CML42 – Calcium-binding protein CML42, Arabidopsis thaliana [Q9SVG9]

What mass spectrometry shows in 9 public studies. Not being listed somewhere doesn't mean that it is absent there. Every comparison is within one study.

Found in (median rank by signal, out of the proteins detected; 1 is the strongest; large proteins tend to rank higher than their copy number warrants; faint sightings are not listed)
whole plant | #3600 of 8500 (2 studies, 2600 to 4500)
mature pollen | #2400 of 3700 (1 study)
seedling | #3300 of 5400 (4 studies, 2800 to 4000)
root | #4200 of 6200 (2 studies, 2900 to 5500)

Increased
nitrogen starvation vs control with nitrogen [Arabidopsis thaliana Col-0 plants]: 3.5-fold (n=4)
nitrogen starvation vs control with nitrogen, in atg5 knockout [Arabidopsis thaliana plants]: 1.9-fold (n=4)
nitrogen starvation vs control with nitrogen, in atg7 knockout [Arabidopsis thaliana plants]: 3.2-fold (n=4)
nitrogen starvation vs control with nitrogen, in atg8 nine-gene mutant [Arabidopsis thaliana plants]: 1.5-fold (n=4)

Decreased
carbon starvation vs control with carbon [Arabidopsis thaliana Col-0 plants]: 1.8-fold (n=4)
carbon starvation vs control with carbon, in atg8 nine-gene mutant [Arabidopsis thaliana plants]: 1.7-fold (n=4)